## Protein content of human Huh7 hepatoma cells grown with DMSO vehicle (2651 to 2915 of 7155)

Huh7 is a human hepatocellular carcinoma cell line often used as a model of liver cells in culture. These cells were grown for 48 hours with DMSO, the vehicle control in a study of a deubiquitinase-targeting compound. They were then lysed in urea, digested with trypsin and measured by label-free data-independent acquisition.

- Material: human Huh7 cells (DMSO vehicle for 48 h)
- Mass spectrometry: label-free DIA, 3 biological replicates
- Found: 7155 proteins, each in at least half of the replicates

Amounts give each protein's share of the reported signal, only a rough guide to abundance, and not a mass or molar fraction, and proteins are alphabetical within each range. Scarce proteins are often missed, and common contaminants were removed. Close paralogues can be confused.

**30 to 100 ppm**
Gene name,Name
ABHD6,Monoacylglycerol lipase ABHD6
ACAD11,Acyl-CoA dehydrogenase family member 11
ACBD3,Golgi resident protein GCP60
ACP2,Lysosomal acid phosphatase
ACSL5,Long-chain-fatty-acid--CoA ligase 5
ACYP1,Acylphosphatase-1
ADISSP,Adipose-secreted signaling protein
AFF1,AF4/FMR2 family member 1
AFG2A,ATPase family gene 2 protein homolog A
AGFG1,Arf-GAP domain and FG repeat-containing protein 1
AGO2,Protein argonaute-2
AHCYL2,Adenosylhomocysteinase 3
AK6,Adenylate kinase isoenzyme 6
AKAP8,A-kinase anchor protein 8
AKAP8L,A-kinase anchor protein 8-like
AKT1,RAC-alpha serine/threonine-protein kinase
ALG8,"Dolichyl pyrophosphate Glc1Man9GlcNAc2 alpha-1,3-glucosyltransferase"
AP1S3,AP-1 complex subunit sigma-3
APIP,Methylthioribulose-1-phosphate dehydratase
APOBEC3C,DNA dC->dU-editing enzyme APOBEC-3C
AQR,RNA helicase aquarius
ARFGAP1,ADP-ribosylation factor GTPase-activating protein 1
ARHGAP17,Rho GTPase-activating protein 17
ASAH1,Acid ceramidase
ATL2,Atlastin-2
ATP2B1,Plasma membrane calcium-transporting ATPase 1
ATP6V1F,V-type proton ATPase subunit F
ATXN2,Ataxin-2
AUH,"Methylglutaconyl-CoA hydratase, mitochondrial"
BABAM1,BRISC and BRCA1-A complex member 1
BCAS2,Pre-mRNA-splicing factor SPF27
BIN1,Myc box-dependent-interacting protein 1
BIRC6,Dual E2 ubiquitin-conjugating enzyme/E3 ubiquitin-protein ligase BIRC6
BLOC1S2,Biogenesis of lysosome-related organelles complex 1 subunit 2
BNIP1,Vesicle transport protein SEC20
BOLA3,BolA-like protein 3
BRD4,Bromodomain-containing protein 4
CALD1,Caldesmon
CAV2,Caveolin-2
CBX8,Chromobox protein homolog 8
CCDC51,Mitochondrial potassium channel
CD99,CD99 antigen
CDK9,Cyclin-dependent kinase 9
CHID1,Chitinase domain-containing protein 1
CHMP4A,Charged multivesicular body protein 4a
CHPF,Chondroitin sulfate synthase 2
CIAO2B,Cytosolic iron-sulfur assembly component 2B
CLPTM1L,Lipid scramblase CLPTM1L
CLUH,Clustered mitochondria protein homolog
CMAS,N-acylneuraminate cytidylyltransferase
CMTR1,Cap-specific mRNA (nucleoside-2'-O-)-methyltransferase 1
CNOT1,CCR4-NOT transcription complex subunit 1
CNOT2,CCR4-NOT transcription complex subunit 2
CNOT3,CCR4-NOT transcription complex subunit 3
COA4,"Cytochrome c oxidase assembly factor 4 homolog, mitochondrial"
COA7,Cytochrome c oxidase assembly factor 7
COG6,Conserved oligomeric Golgi complex subunit 6
CRNKL1,Crooked neck-like protein 1
CSK,Tyrosine-protein kinase CSK
CSNK1D,Casein kinase I isoform delta
CSNK1G3,Casein kinase I isoform gamma-3
CSRP1,Cysteine and glycine-rich protein 1
CSRP2,Cysteine and glycine-rich protein 2
CTSL,Procathepsin L
CXADR,Coxsackievirus and adenovirus receptor
CYB5R1,NADH-cytochrome b5 reductase 1
CYP24A1,"1,25-dihydroxyvitamin D(3) 24-hydroxylase, mitochondrial"
DARS2,"Aspartate--tRNA ligase, mitochondrial"
DBR1,Lariat debranching enzyme
DCTD,Deoxycytidylate deaminase
DCTN3,Dynactin subunit 3
DCUN1D5,DCN1-like protein 5
DDA1,DET1- and DDB1-associated protein 1
DDAH2,Putative hydrolase DDAH2
DENND10,DENN domain-containing protein 10
DHX16,Pre-mRNA-splicing factor ATP-dependent RNA helicase DHX16
DIMT1,Dimethyladenosine transferase
DIP2B,Disco-interacting protein 2 homolog B
DNAJC17,DnaJ homolog subfamily C member 17
DSC2,Desmocollin-2
DYNC1LI2,Cytoplasmic dynein 1 light intermediate chain 2
ECHDC1,Ethylmalonyl-CoA decarboxylase
ECI2,Enoyl-CoA delta isomerase 2
ECPAS,Proteasome adapter and scaffold protein ECM29
EEF2K,Eukaryotic elongation factor 2 kinase
EIF2B4,Translation initiation factor eIF2B subunit delta
ELOVL5,Very long chain fatty acid elongase 5
ELP1,Elongator complex protein 1
EML2,Echinoderm microtubule-associated protein-like 2
EPS15,Epidermal growth factor receptor substrate 15
EXOSC2,Exosome complex component RRP4
FASTKD2,"FAST kinase domain-containing protein 2, mitochondrial"
FMR1,Fragile X messenger ribonucleoprotein 1
GAN,Gigaxonin
GAPVD1,GTPase-activating protein and VPS9 domain-containing protein 1
GCDH,"Glutaryl-CoA dehydrogenase, mitochondrial"
GFER,FAD-linked sulfhydryl oxidase ALR
GGCT,Gamma-glutamylcyclotransferase
GLRX5,"Glutaredoxin-related protein 5, mitochondrial"
GMPR2,GMP reductase 2
GOSR1,Golgi SNAP receptor complex member 1
GOSR2,Golgi SNAP receptor complex member 2
GPN1,GPN-loop GTPase 1
GPR37,Prosaposin receptor GPR37
GPX8,Probable glutathione peroxidase 8
GTF3C3,General transcription factor 3C polypeptide 3
GUF1,"Translation factor GUF1, mitochondrial"
HBS1L,HBS1-like protein
HEXA,Beta-hexosaminidase subunit alpha
HIP1,Huntingtin-interacting protein 1
HTATIP2,Protein HTATIP2
IFITM3,Interferon-induced transmembrane protein 3
INTS11,Integrator complex subunit 11
ITGAV,Integrin alpha-V
ITSN1,Intersectin-1
JMJD1C,Probable JmjC domain-containing histone demethylation protein 2C
KDELR1,ER lumen protein-retaining receptor 1
KDM3B,Lysine-specific demethylase 3B
KGD4,Alpha-ketoglutarate dehydrogenase component 4
KLHDC4,Kelch domain-containing protein 4
KLK6,Kallikrein-6
L3MBTL3,Lethal(3)malignant brain tumor-like protein 3
LAMTOR1,Ragulator complex protein LAMTOR1
LAMTOR3,Ragulator complex protein LAMTOR3
LARP4,La-related protein 4
LARS2,"Leucine--tRNA ligase, mitochondrial"
LAS1L,Ribosomal biogenesis protein LAS1L
LCMT1,Leucine carboxyl methyltransferase 1
LIG3,DNA ligase 3
LRRFIP1,Leucine-rich repeat flightless-interacting protein 1
LSG1,Large subunit GTPase 1 homolog
LSM14B,Protein LSM14 homolog B
LTBP4,Latent-transforming growth factor beta-binding protein 4
LYRM7,Complex III assembly factor LYRM7
MAGED2,Melanoma-associated antigen D2
MALT1,Mucosa-associated lymphoid tissue lymphoma translocation protein 1
MANBA,Beta-mannosidase
MAP2K4,Dual specificity mitogen-activated protein kinase kinase 4
MAP7,Ensconsin
MCFD2,Multiple coagulation factor deficiency protein 2
MELTF,Melanotransferrin
METTL15,12S rRNA N(4)-cytidine methyltransferase METTL15
MFN1,Mitofusin-1
MFSD10,Major facilitator superfamily domain-containing protein 10
MIA3,Transport and Golgi organization protein 1 homolog
MRPL20,Large ribosomal subunit protein bL20m
MRPL3,Large ribosomal subunit protein uL3m
MRPL49,Large ribosomal subunit protein mL49
MRPS9,Small ribosomal subunit protein uS9m
MT-CO1,Cytochrome c oxidase subunit 1
MTHFS,5-formyltetrahydrofolate cyclo-ligase
MTIF2,"Translation initiation factor IF-2, mitochondrial"
MTX1,Metaxin-1
MXRA7,Matrix-remodeling-associated protein 7
NAA35,"N-alpha-acetyltransferase 35, NatC auxiliary subunit"
NAGA,Alpha-N-acetylgalactosaminidase
NCOA3,Nuclear receptor coactivator 3
NCOA5,Nuclear receptor coactivator 5
NECAP2,Adaptin ear-binding coat-associated protein 2
NEO1,Neogenin
NOP14,Nucleolar protein 14
NOP9,Nucleolar protein 9
NRM,Nurim
NT5C2,Cytosolic purine 5'-nucleotidase
NUBP2,Cytosolic Fe-S cluster assembly factor NUBP2
NUP42,Nucleoporin NUP42
OCIAD2,OCIA domain-containing protein 2
OS9,Protein OS-9
OTUD6B,Deubiquitinase OTUD6B
PAM16,Mitochondrial import inner membrane translocase subunit TIM16
PDK2,"[Pyruvate dehydrogenase (acetyl-transferring)] kinase isozyme 2, mitochondrial"
PIK3C2A,Phosphatidylinositol 4-phosphate 3-kinase C2 domain-containing subunit alpha
PIN4,Peptidyl-prolyl cis-trans isomerase NIMA-interacting 4
PIP4K2C,Phosphatidylinositol 5-phosphate 4-kinase type-2 gamma
PKN1,Serine/threonine-protein kinase N1
PLEKHH3,Pleckstrin homology domain-containing family H member 3
PLXNB2,Plexin-B2
PNKD,Probable thioesterase PNKD
PNPLA6,Patatin-like phospholipase domain-containing protein 6
POLR1E,DNA-directed RNA polymerase I subunit RPA49
POLR1F,DNA-directed RNA polymerase I subunit RPA43
PON2,Serum paraoxonase/arylesterase 2
PPDPF,Pancreatic progenitor cell differentiation and proliferation factor
PPFIA1,Liprin-alpha-1
PPIG,Peptidyl-prolyl cis-trans isomerase G
PPL,Periplakin
PPRC1,Peroxisome proliferator-activated receptor gamma coactivator-related protein 1
PRKCA,Protein kinase C alpha type
PRPSAP1,Phosphoribosyl pyrophosphate synthase-associated protein 1
PRRC2B,Protein PRRC2B
PTBP3,Polypyrimidine tract-binding protein 3
PTGR2,Prostaglandin reductase 2
PUM2,Pumilio homolog 2
RAB35,Ras-related protein Rab-35
RAB3A,Ras-related protein Rab-3A
RAB3B,Ras-related protein Rab-3B
RAB3GAP2,Rab3 GTPase-activating protein non-catalytic subunit
RABL6,Rab-like protein 6
RAP1GDS1,Rap1 GTPase-GDP dissociation stimulator 1
RB1CC1,RB1-inducible coiled-coil protein 1
RBM34,RNA-binding protein 34
RCOR1,REST corepressor 1
REEP6,Receptor expression-enhancing protein 6
RHOT1,Mitochondrial Rho GTPase 1
RIDA,2-iminobutanoate/2-iminopropanoate deaminase
RIMOC1,RAB7A-interacting MON1-CCZ1 complex subunit 1
RO60,RNA-binding protein RO60
RPRD1A,Regulation of nuclear pre-mRNA domain-containing protein 1A
RPS6KB1,Ribosomal protein S6 kinase beta-1
RRM2B,Ribonucleoside-diphosphate reductase subunit M2 B
RRP15,RRP15-like protein
SAMHD1,Deoxynucleoside triphosphate triphosphohydrolase SAMHD1
SARS2,"Serine--tRNA ligase, mitochondrial"
SCAF4,SR-related and CTD-associated factor 4
SDAD1,Protein SDA1 homolog
SDF2,Stromal cell-derived factor 2
SDSL,Serine dehydratase-like
SEL1L,Protein sel-1 homolog 1
SELENOH,Selenoprotein H
SEPTIN10,Septin-10
SHPK,Sedoheptulokinase
SLC29A1,Equilibrative nucleoside transporter 1
SLC4A1AP,Kanadaptin
SMAD2,Mothers against decapentaplegic homolog 2
SNX1,Sorting nexin-1
SPOUT1,28S rRNA (uridine-N(3))-methyltransferase
SRBD1,S1 RNA-binding domain-containing protein 1
STK26,Serine/threonine-protein kinase 26
STK3,Serine/threonine-protein kinase 3
STX10,Syntaxin-10
STX5,Syntaxin-5
SUOX,"Sulfite oxidase, mitochondrial"
SUPT6H,Transcription elongation factor SPT6
SYT1,Synaptotagmin-1
TERF2,Telomeric repeat-binding factor 2
THOC1,THO complex subunit 1
TIGAR,"Fructose-2,6-bisphosphatase TIGAR"
TIMM10,Mitochondrial import inner membrane translocase subunit Tim10
TIMM50,Mitochondrial import inner membrane translocase subunit TIM50
TMEM11,"Transmembrane protein 11, mitochondrial"
TMEM160,Transmembrane protein 160
TNPO2,Transportin-2
TONSL,Tonsoku-like protein
TOR1AIP2,Torsin-1A-interacting protein 2
TRIM47,E3 ubiquitin-protein ligase TRIM47
TRIP13,Pachytene checkpoint protein 2 homolog
TSG101,Tumor susceptibility gene 101 protein
TXNL4A,Thioredoxin-like protein 4A
UBA6,Ubiquitin-like modifier-activating enzyme 6
UBE2G1,Ubiquitin-conjugating enzyme E2 G1
UBE2S,Ubiquitin-conjugating enzyme E2 S
UBE3C,Ubiquitin-protein ligase E3C
UTP25,U3 small nucleolar RNA-associated protein 25 homolog
UTP4,U3 small nucleolar RNA-associated protein 4 homolog
VAMP2,Vesicle-associated membrane protein 2
VPS13B,Intermembrane lipid transfer protein VPS13B
VPS36,Vacuolar protein-sorting-associated protein 36
WDR74,WD repeat-containing protein 74
XPC,DNA repair protein complementing XP-C cells
YY1,Transcriptional repressor protein YY1
ZC3HAV1,Zinc finger CCCH-type antiviral protein 1
ZFAND1,AN1-type zinc finger protein 1
ZNF185,Zinc finger protein 185
ZNF280C,Zinc finger protein 280C
ZNF706,Zinc finger protein 706